GALNT5 Polypeptide N-acetylgalactosaminyltransferase 5, Homo sapiens

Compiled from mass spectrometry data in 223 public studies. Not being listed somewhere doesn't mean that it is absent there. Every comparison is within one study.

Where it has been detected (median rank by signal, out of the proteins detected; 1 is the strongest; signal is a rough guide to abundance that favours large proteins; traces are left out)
- MRC-5 cells	#470 of 5900 (1 study)
- MRC-5 cells (Homo sapiens with Simian adenovirus Y25 with Severe acute respiratory syndrome coronavirus 2)	#610 of 5900 (1 study)
- 3D bone model	#800 of 3300 (1 study)
- bronchoalveolar lavage fluid	#650 of 2000 (3 studies, 540 to 2500)
- esophageal epithelium	#780 of 2500 (1 study)
- tear fluid	#850 of 2700 (6 studies, 340 to 1600)
- inner annulus fibrosus	#570 of 970 (1 study)
- 1BR3-hTERT cells	#1600 of 7400 (1 study)
- Tig120 fibroblasts	#1200 of 3500 (1 study)
- valve interstitial cells	#1800 of 7600 (1 study)
- Hs 578T cells	#1700 of 5800 (1 study)
- LS180 cells	#2300 of 11000 (1 study)
- HaCaT cells	#2100 of 8400 (3 studies, 1800 to 6300)
- sputum	#870 of 1400 (2 studies, 660 to 1100)
- pancreatic stroma	#1700 of 5300 (1 study)
- cerebrospinal fluid	#830 of 1200 (1 study)
- HSMM-C3 cells	#1500 of 4100 (1 study)
- craniopharyngioma	#1800 of 5300 (1 study)
- Calu-3 cells	#2200 of 7400 (2 studies, 2000 to 2400)
- skin fibroblasts	#1700 of 4500 (5 studies, 910 to 2800)
- SEM cells	#2300 of 8100 (1 study)
- nasal secretions	#960 of 1400 (1 study)
- HaCaT cells (Homo sapiens with Human alphaherpesvirus 1)	#2000 of 5800 (1 study)
- AsPC-1 cells	#2200 of 6700 (1 study)
- olfactory neuroepithelial cells	#1400 of 2900 (1 study)
- amniotic fluid	#1100 of 1800 (1 study)
- fibroblasts (Homo sapiens with Murine respirovirus)	#2300 of 7300 (1 study)
- HPAC cells	#2100 of 6100 (1 study)
- fibroblasts	#2200 of 6800 (5 studies, 2200 to 3800)
- Calu-3 cells (Homo sapiens with Severe acute respiratory syndrome coronavirus 2)	#2400 of 7400 (3 studies, 2400 to 2800)
- bile duct	#1900 of 4600 (1 study)
- colon goblet cells	#2400 of 6800 (1 study)
- bronchial epithelial cells	#1700 of 3600 (2 studies, 490 to 3000)
- KM12 cells	#2400 of 6700 (1 study)
- bronchial epithelial cells (Homo sapiens with Severe acute respiratory syndrome coronavirus 2)	#2100 of 5400 (1 study)
- OE33 cells	#2000 of 4600 (2 studies, 1600 to 2400)
- dermal fibroblasts	#2200 of 5700 (9 studies, middle half 1600 to 2500)
- A431 cells	#2700 of 8000 (2 studies, 2400 to 3000)
- SU.86.86 cells	#2700 of 7900 (1 study)
- bronchial epithelial cells (Homo sapiens with Severe acute respiratory syndrome-related coronavirus)	#2200 of 5400 (1 study)
- exocrine pancreas parenchyma	#2400 of 5900 (1 study)
- TIG-3 cells	#2500 of 6700 (1 study)
- cancer-associated fibroblasts	#2500 of 6400 (1 study)
- bone marrow stromal stem cells	#1900 of 3700 (1 study)
- articular chondrocytes	#2700 of 7200 (1 study)
- intestinal epithelial cell monolayers	#2400 of 5500 (1 study)
- HPAF-II cells	#2300 of 4900 (1 study)
- colorectal tumor	#2900 of 8000 (2 studies, 2300 to 3600)
- coronary artery smooth muscle cells	#2000 of 3800 (1 study)
- astrocytes (Homo sapiens with Human immunodeficiency virus 1 with Severe acute respiratory syndrome coronavirus 2)	#2500 of 5600 (1 study)
- transplanted colon organoids	#2300 of 4700 (1 study)
- SNU-C5 cells	#3000 of 8000 (1 study)
- SNU-C5 cells (Homo sapiens with Escherichia coli)	#3200 of 9100 (1 study)
- mesangial cells	#2800 of 6800 (1 study)
- gingival fibroblasts (Homo sapiens with Human alphaherpesvirus 1)	#2500 of 5200 (1 study)
- colon	#2300 of 4400 (5 studies, 1300 to 4000)
- urothelial cells	#3000 of 7500 (1 study)
- colon organoids	#2600 of 5400 (2 studies, 1400 to 3800)
- bone marrow mesenchymal stem cells	#2700 of 5500 (2 studies, 1700 to 3600)
- astrocytes (Homo sapiens with Severe acute respiratory syndrome coronavirus 2)	#2700 of 5600 (1 study)
- colorectal cancer organoids	#2800 of 6200 (3 studies, 1600 to 4000)
- IMR-90 cells	#3100 of 7500 (1 study)
- SW620 cells	#3000 of 6800 (1 study)
- ABC-1 cells	#2100 of 3300 (1 study)
- urothelial cells (Homo sapiens with BK polyomavirus)	#3200 of 7500 (1 study)
- osteoblasts	#3100 of 7100 (1 study)
- cardiac fibroblasts	#2400 of 3900 (1 study)
- LS1034 cells	#3300 of 7900 (1 study)
- H460 cells	#3100 of 6500 (1 study)
- SW1990 cells	#3200 of 7000 (1 study)
- HFFF-TERT fibroblasts (Homo sapiens with Human betaherpesvirus 5)	#3200 of 7000 (2 studies, 1500 to 4800)
- DKFZ-BT66 cells	#2900 of 5700 (1 study)
- cultured adipocytes	#3000 of 6000 (1 study)
- T-REx-293 cells	#3600 of 8900 (1 study)
- astrocytes	#2900 of 5600 (1 study)
- Panc 10.05 cells	#2900 of 5500 (1 study)
- fibroblasts (Homo sapiens with Human betaherpesvirus 5)	#3300 of 6900 (1 study)
- BJ-5ta cells	#3200 of 6400 (1 study)
- HFFF-TERT fibroblasts (Homo sapiens with human cytomegalovirus)	#3400 of 7300 (1 study)
- urothelial tumoroids	#2500 of 3800 (1 study)
- myotubes	#2800 of 4800 (1 study)
- enteroids	#3200 of 6300 (1 study)
- SW1463 cells	#3800 of 8600 (1 study)
- K562 cells	#3400 of 6900 (14 studies, middle half 2500 to 3600)
- KM12C cells	#3400 of 6800 (1 study)
- iPSC-derived astrocytes	#3400 of 6800 (4 studies, 1900 to 4000)
- Caco-2 cells (Homo sapiens with Severe acute respiratory syndrome coronavirus 2)	#3500 of 7400 (1 study)
- glioma stem cells	#3500 of 7000 (1 study)
- SNU-423 cells	#3400 of 6600 (1 study)
- HCCLM3 cells	#3300 of 5800 (1 study)
- LM2 cells	#3700 of 7400 (1 study)
- breast	#3700 of 7300 (1 study)
- metastatic pancreatic ductal adenocarcinoma tumor	#3600 of 7000 (1 study)
- DKFZ-BT40 cells	#3300 of 5600 (1 study)
- KM12L4a cells	#3300 of 5600 (1 study)
- lung tumor	#3700 of 6800 (2 studies, 2800 to 4500)
- N/TERT-1 keratinocytes	#3700 of 6900 (1 study)
- Caco-2 cells	#3800 of 7100 (2 studies, 3600 to 4000)
- HFFF-TERT fibroblasts	#3700 of 6900 (2 studies, 3500 to 4000)
- HFF-1 cells (Homo sapiens with Human betaherpesvirus 5)	#3200 of 5100 (1 study)
- intestinal organoid monolayers (Homo sapiens with microbial community)	#3600 of 6300 (1 study)
- colon mucosa	#3200 of 4900 (1 study)
- MDA-MB-231 cells	#3800 of 7000 (7 studies, 3000 to 4800)
- lentoid bodies	#4300 of 8700 (1 study)
- pancreatic tumor	#4200 of 8200 (2 studies, 4000 to 4400)
- esophagus	#3200 of 4700 (2 studies, 2200 to 4200)
- synovial fibroblasts	#3600 of 6000 (1 study)
- HFFF-TERT fibroblasts (Homo sapiens with Vaccinia virus)	#4000 of 6900 (2 studies, 3900 to 4100)
- synovial membrane	#4000 of 7000 (1 study)
- foreskin fibroblasts	#4600 of 9000 (1 study)
- pericytes (Homo sapiens with Severe acute respiratory syndrome coronavirus 2)	#4000 of 6500 (1 study)
- TT cells	#4400 of 8100 (1 study)
- pleura	#3700 of 5500 (1 study)
- glioblastoma cells	#4600 of 8700 (2 studies, 3700 to 5500)
- HFF-1 cells	#4200 of 7200 (2 studies, 2500 to 5900)
- jejunal enteroids	#4100 of 6700 (1 study)
- gastric cancer cell lines	#4400 of 7500 (1 study)
- mesenchymal stem cells	#4200 of 6800 (3 studies, 1800 to 4800)
- PSN1 cells	#4800 of 8900 (1 study)
- pericytes (Homo sapiens with Human immunodeficiency virus 1 with Severe acute respiratory syndrome coronavirus 2)	#4100 of 6500 (1 study)
- cancer cell lines	#4100 of 6600 (1 study)
- HAP1 cells	#4400 of 7600 (1 study)
- pericytes	#4200 of 6500 (1 study)
- A549 cells (Homo sapiens with Influenza A virus)	#4800 of 8600 (1 study)
- renal proximal tubular epithelial cells	#4500 of 7500 (1 study)
- HFFF2 cells	#4300 of 6700 (1 study)
- renal proximal tubular epithelial cells (Homo sapiens with BK polyomavirus)	#4500 of 7500 (1 study)
- pancreas	#4200 of 6200 (1 study)
- H441 cells	#4600 of 7600 (3 studies, 1900 to 5400)
- Huh7 cells	#5400 of 9800 (3 studies, 3000 to 5500)
- hepatic stellate cells	#4400 of 6400 (1 study)
- HCT116 cells	#5100 of 8700 (3 studies, 4000 to 5600)
- A549 cells	#4900 of 7900 (1 study)
- KM12SM cells	#4500 of 6700 (1 study)
- giant cell tumor of bone cells	#4800 of 7000 (1 study)
- MFM223 and MDA-MB-231 cells	#4800 of 6900 (1 study)
- iPSC-derived astrocytes (Homo sapiens with JC polyomavirus)	#5200 of 7600 (1 study)
- lung	#6000 of 9800 (2 studies, 6000 to 6100)
- SK-MEL-28 cells	#6800 of 11000 (1 study)
- 1321N1 cells	#7200 of 11000 (1 study)

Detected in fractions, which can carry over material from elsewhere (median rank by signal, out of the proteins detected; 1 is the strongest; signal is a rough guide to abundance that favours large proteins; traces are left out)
- HBEC34-KT cells, culture medium	#160 of 5000 (1 study)
- AsPC-1 cells, culture medium	#95 of 1300 (1 study)
- HCC4011 cells, culture medium	#100 of 850 (1 study)
- mesenchymal stromal cells, extracellular vesicles	#180 of 2200 (1 study)
- HCC4006 cells, culture medium	#130 of 850 (1 study)
- bone marrow mesenchymal stromal cells, culture medium	#280 of 1900 (1 study)
- fibroblasts, culture medium	#170 of 620 (1 study)
- stem cells from human exfoliated deciduous teeth, culture medium	#330 of 2100 (1 study)
- dental pulp stem cells, culture medium	#370 of 2300 (1 study)
- MRC-5 cells, membranes	#410 of 2800 (1 study)
- mesenchymal stem cells, culture medium	#250 of 950 (1 study)
- myoblasts, membranes	#480 of 3000 (1 study)
- K562 cells, lysosomes	#560 of 3700 (1 study)
- HaCaT cells, culture medium	#320 of 1100 (1 study)
- fibroblasts, mitochondria	#500 of 2300 (1 study)
- BxPC-3 cells, culture medium	#550 of 2600 (1 study)
- nasal epithelial cells, mucus	#700 of 4000 (1 study)
- colorectal cancer cell lines, culture medium	#720 of 4100 (1 study)
- bronchoalveolar lavage fluid, depleted of abundant proteins	#490 of 1700 (1 study)
- WI-26 fibroblasts, culture medium	#550 of 2000 (1 study)
- cancer-associated fibroblasts, culture medium	#820 of 4100 (1 study)
- fibroblasts, organelles	#1100 of 6700 (1 study)
- ASC52telo cells, extracellular vesicles	#880 of 3700 (1 study)
- bronchial epithelial cells, mucus	#960 of 4000 (1 study)
- MDA-MB-231 cells, culture medium	#890 of 3000 (1 study)
- LS1034 cells, culture medium	#1200 of 5700 (1 study)
- fibroblasts, organelles (Homo sapiens with Murine respirovirus)	#1400 of 6700 (1 study)
- HCT116 cells, nucleus	#1200 of 4700 (1 study)
- engineered vascular tissue, soluble extract	#1900 of 8100 (1 study)
- glioblastoma cells, mitochondria-associated membranes	#1900 of 7500 (1 study)

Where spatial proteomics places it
- Golgi apparatus	MRC-5 cells, fibroblasts

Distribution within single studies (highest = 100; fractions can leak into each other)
- pancreas cancer cell lines 100, central nervous system cancer cell lines 98, thyroid cancer cells 56, large intestine cancer cell lines 56, down to prostate cancer cell lines 18
- MDA-MB-231 cells 100, HCC2157 cells 45, HCC1937 cells 37, MDA-MB-468 cells 30, down to HCC1599 cells 21
- foreskin fibroblasts 100, embryonic stem cells 23, embryoid bodies 20
- foreskin fibroblasts 100, embryoid bodies 29, embryonic stem cells 24
- A431 cells 100, K562 cells 79, NCI-H1975 cells 20, LPS141 cells 13
- cancer-associated fibroblasts culture medium 100, colorectal cancer cell lines culture medium 63, pancreatic cancer cell lines culture medium 57, lung cancer cell lines culture medium 54
- HPAC cells 100, AsPC-1 cells 97, Panc 10.05 cells 50, SW1990 cells 45
- astrocytes 100

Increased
- 6 Gy irradiation (48 h) vs untreated, in PBRM1 knockout cells, in human 1BR3-hTERT immortalized fibroblasts: 3.1x (n=2)
- bleomycin (60 ug/mL, 72 h) vs DMSO control, in human A549 lung adenocarcinoma cells: 2.5x (n=5)
- cisplatin vs dimethylformamide vehicle, in human A549 lung carcinoma cells: 1.7x (n=5)
- osteogenic induction for 14 days vs growth medium (day 0), mock control cells, in human ASC/TERT1 adipose-derived mesenchymal stem cells carrying an empty vector: 3x (n=3)
- HIV-1 and SARS-CoV-2 co-infection vs mock, in primary human brain astrocytes cultured from healthy cortical tissue: 1.5x (n=3)
- perihilar cholangiocarcinoma vs intrahepatic cholangiocarcinoma on normal liver, in fresh-frozen tumour tissue from patients with liver or bile duct cancers: 9.9x (n=5)
- SARS-CoV infection vs mock, both vehicle-treated, in primary normal human bronchial epithelial cells (NHBE) grown in culture: 1.9x (n=6)
- SARS-CoV-2 infection vs mock, both vehicle-treated, in primary normal human bronchial epithelial cells (NHBE) grown in culture: 1.9x (n=6)
- differentiated cells vs stem cells, in differentiated epithelial cells of human colon organoids grown in vitro vs stem cells of human colon organoids grown in vitro: 1.6x (n=3)
- goblet cells vs stem cells, in goblet cells of human colon organoids grown in vitro vs stem cells of human colon organoids grown in vitro: 1.5x (n=3)
- STM METTL3 inhibitor vs DMSO, in cultured human cells: 1.4x (n=4)
- PHD2 and GSTP1 double knockout vs control, in human HT29 colorectal cancer cells: 1.9x (n=3)
- ulcer edge vs paired non-involved tissue, in ileal biopsies from patients with Crohn's disease: 2.1x (n=8)
- replicative senescent vs proliferative, in NP-40-insoluble fraction of human IMR90 lung fibroblasts: 1.9x (n=4)
- replicative senescent vs proliferative, both ATP-supplemented, in NP-40-insoluble fraction of human IMR90 lung fibroblasts: 1.9x (n=4)
- replicative senescent vs proliferative, in NP-40-soluble fraction of human IMR90 lung fibroblasts: 1.9x (n=4)
- replicative senescent vs proliferative, both ATP-supplemented, in NP-40-soluble fraction of human IMR90 lung fibroblasts: 1.9x (n=4)
- replicative senescent vs proliferative, in total lysate of human IMR90 lung fibroblasts: 2x (n=4)
- replicative senescent vs proliferative cells, in human IMR90 lung fibroblasts: 1.8x (n=4)
- replicative senescence vs proliferative cells, in human IMR90 lung fibroblasts: 1.6x (n=4)
- replicative senescence vs proliferative, in human IMR90 lung fibroblasts: 1.7x (n=4)
- replicative senescence vs proliferative, both treated with 8 uM Bortezomib for 4 h, in human IMR90 lung fibroblasts: 1.7x (n=4)
- day 1 vs day 0 of neuronal differentiation, in H9 human embryonic stem cells differentiating into induced neurons by NGN2 induction: 13x (n=2)
- day 2 vs day 0 of neuronal differentiation, in H9 human embryonic stem cells differentiating into induced neurons by NGN2 induction: 26x (n=2)
- day 4 vs day 0 of neuronal differentiation, in H9 human embryonic stem cells differentiating into induced neurons by NGN2 induction: 13x (n=2)
- day 6 vs day 0 of neuronal differentiation, in H9 human embryonic stem cells differentiating into induced neurons by NGN2 induction: 9.8x (n=2); this study has 3 more such comparisons
- ATP6V1E1 knockdown vs non-targeting control, in lysosomes isolated by Lyso-IP from human K562 CRISPRi cells (total lysosomal extract): 1.8x (n=3)
- palbociclib (7 days) vs DMSO, in serum-containing medium, in human MDA-MB-231 breast cancer cells: 2x (n=2)
- palbociclib (7 days) vs DMSO, serum-free medium for the last 24 h, in human MDA-MB-231 breast cancer cells: 1.8x (n=3)
- IGF1 supplementation vs none, day 7 of differentiation, in primary human myotubes differentiated in culture from skeletal muscle myoblasts in serum-free medium: 1.8x (n=4)
- TGFb1 (20 ng/ml, 5 h) vs untreated, both with control siRNA, in conditioned medium of immortalized Duchenne muscular dystrophy human myotubes: 2.3x (n=3)
- IL-1β priming vs unprimed, in conditioned medium of placenta-derived mesenchymal stromal cells from human donors: 1.6x (n=3)
- 10 µM TCBPA vs DMSO (8 days), in in vitro differentiated human SGBS adipocytes: 2x (n=4)

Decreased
- about 26 weeks vs about 20 weeks of gestation, in albumin-depleted amniotic fluid from pregnant women: 1.6x (n=7)
- about 31-33 weeks vs about 20 weeks of gestation, in albumin-depleted amniotic fluid from pregnant women: 1.4x (n=7)
- COVID-19 patients vs healthy controls, in high-abundance-protein-depleted serum from adult humans: 1.6x (n=7)
- triple-negative breast tumor vs matched adjacent non-tumor tissue, in surgically resected breast tissue from patients with triple-negative breast cancer: 1.9x (n=9)
- SARS-CoV-2 infection (24 h) vs mock, in human Calu-3 cells: 1.8x (n=3)
- HSV-1 infection 36 h vs 0 h, in human gingival fibroblasts cultured in vitro: 2x (n=3)
- HSV-1 infection 48 h vs 0 h, in human gingival fibroblasts cultured in vitro: 1.7x (n=3)
- HSV-1 infection 72 h vs 0 h, in human gingival fibroblasts cultured in vitro: 1.9x (n=3)
- 5 µM FRB44 vs untreated, in patient-derived GNS166 glioma stem cells cultured as adherent neural stem cell cultures: 3.7x (n=4)
- 5 µM FRB56 vs untreated, in patient-derived GNS166 glioma stem cells cultured as adherent neural stem cell cultures: 5.2x (n=4)
- gefitinib-resistant HCC827/GR vs parental HCC827, in human HCC827 lung adenocarcinoma cells: quantified only in HCC827 parental (n=3)
- HCMV infection (48 h) vs mock, in wild-type cells, in human HFF-1 foreskin fibroblasts: 1.8x (n=4)
- HCMV infection (48 h) vs mock, in ZAP knockout cells, in human HFF-1 foreskin fibroblasts: 1.9x (n=4)
- HCMV infection (72 h) vs mock, in ZAP knockout cells, in human HFF-1 foreskin fibroblasts: 2.1x (n=4)
- MVA infection (8 h) vs mock-infected, in human HFFF-TERT telomerase-immortalised foreskin fibroblasts: 1.9x (n=2)
- MVA infection (12 h) vs mock-infected, in human HFFF-TERT telomerase-immortalised foreskin fibroblasts: 2.3x (n=2)
- MVA infection with cytosine arabinoside (18 h) vs mock-infected, in human HFFF-TERT telomerase-immortalised foreskin fibroblasts: 1.7x (n=2)
- day 17 of differentiation vs day 0, in human induced pluripotent stem cells differentiated into keratinocytes in culture: 2.4x (n=5)
- basal-out suspension culture vs Matrigel culture, both in differentiation medium for 6 days, in human jejunal enteroids derived from adult stem cells: 7.1x (n=4)
- apical-out suspension culture vs Matrigel culture, both in differentiation medium for 6 days, in human jejunal enteroids derived from adult stem cells: 8.5x (n=4)
- differentiation day 1 (24 h) vs proliferating myoblasts (day -1), in immortalized human KM155C25 skeletal muscle satellite cells: 1.6x (n=3)
- differentiation day 2 (48 h) vs proliferating myoblasts (day -1), in immortalized human KM155C25 skeletal muscle satellite cells: 1.3x (n=3)
- large cell carcinoma vs adenocarcinoma, in early-stage non-small cell lung cancer tumours: 1.5x (n=22)
- large cell neuroendocrine carcinoma vs adenocarcinoma, in early-stage non-small cell lung cancer tumours: 1.7x (n=10)
- TR-57 (150 nM, 48 h) vs DMSO vehicle, in human MDA-MB-231 triple-negative breast cancer cells: 2x (n=11)
- day 10 vs day 1 of differentiation, without IGF1, in primary human myotubes differentiated in culture from skeletal muscle myoblasts in serum-free medium: 3.1x (n=4)
- day 10 vs day 1 of differentiation, with IGF1, in primary human myotubes differentiated in culture from skeletal muscle myoblasts in serum-free medium: 4.2x (n=4)
- JNJ-64619178 plus indisulam (96 h) vs DMSO, in human PSN1 pancreatic cancer cells: 1.7x (n=8)
- rosiglitazone vs DMSO (8 days), in in vitro differentiated human SGBS adipocytes: 1.9x (n=3)
- 10 µM TBBPA vs DMSO (8 days), in in vitro differentiated human SGBS adipocytes: 1.6x (n=4)
- 10 µM TBBPS vs DMSO (8 days), in in vitro differentiated human SGBS adipocytes: 1.8x (n=4)
- 10 µM TCBPS vs DMSO (8 days), in in vitro differentiated human SGBS adipocytes: 1.7x (n=4)
- IFNγ priming vs no priming, both infected with EPEC-0 for 2 h, in human SNU-C5 colorectal cancer cells: 1.3x (n=2)
- MZ1-resistant vs parental, in human SUM159 breast cancer cells: 6.3x (n=4)

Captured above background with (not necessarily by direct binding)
- StcE E447D pull-down vs unenriched lysate, in StcE E447D mucin pull-downs from human Capan-2 pancreatic cancer cell lysate vs human Capan-2 pancreatic cancer cell lysate: 1800x (n=3)
- StcE E447D pull-down vs unenriched lysate, in StcE E447D mucin pull-downs from human K562 leukemia cell lysate vs human K562 leukemia cell lysate: 160x (n=3)
- IFNAR1-TurboID vs Lyn11-GFP-TurboID, both with IFN-α2 for 20 min, in streptavidin pull-downs of biotinylated proteins from human MRC-5/hTERT lung fibroblasts expressing TurboID fusions: quantified only in IFNAR1 20 min (n=3)
- IFNAR1-TurboID vs Lyn11-GFP-TurboID, both with IFN-α2 for 60 min, in streptavidin pull-downs of biotinylated proteins from human MRC-5/hTERT lung fibroblasts expressing TurboID fusions: quantified only in IFNAR1 60 min (n=3)

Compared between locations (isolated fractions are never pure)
- late vs early endosomes, infected without amphotericin B, in Homo sapiens A549 cells: 6x lower (n=3)
- foreskin fibroblasts vs H9 embryonic stem cells, in Homo sapiens: 4.3x higher (n=3)
- foreskin fibroblasts vs HS980 embryonic stem cells, in Homo sapiens: 4.2x higher (n=3)
- MoVes vs small EVs, in extracellular vesicles from human MDA-MB-231 breast cancer cells: 3.4x higher (n=3)
- extracellular vesicle fraction vs soluble factor fraction, in serum-free conditioned medium of human MRC5 lung fibroblasts: 7.1x lower (n=5)
- ductal organoids vs exocrine tissue, in Homo sapiens: quantified only in Ductal organoids (n=2)

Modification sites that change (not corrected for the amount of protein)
- T159 phosphorylation (Q7Z7M9): cisplatin for 24 h vs untreated, V5-CT45 cells, in human OVCAR5 ovarian cancer cells: 2x lower (n=4)